ROHU_033388, Citrate synthase, Labeo rohita [A0A498LAX4]

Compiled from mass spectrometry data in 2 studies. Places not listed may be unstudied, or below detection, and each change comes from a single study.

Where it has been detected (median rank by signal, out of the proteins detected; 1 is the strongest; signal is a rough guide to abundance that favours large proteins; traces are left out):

kidney  no. 160 of 820 (1 study)
intestine  no. 280 of 2000 (1 study)
kidney (Labeo rohita with Edwardsiella tarda)  no. 310 of 660 (1 study)